DHAR class glutathione S-transferase (DHAR4) in Glycine max [I1NJ59]

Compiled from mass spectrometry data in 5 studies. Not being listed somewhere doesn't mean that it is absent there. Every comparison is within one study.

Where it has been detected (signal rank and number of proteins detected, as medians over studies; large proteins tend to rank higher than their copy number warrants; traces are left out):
  leaf; #160 of 1800 (4 studies, 140 to 280)
  alternative protein food; #310 of 4300 (1 study)
  leaf (Glycine max with Tetranychus urticae); #220 of 840 (1 study)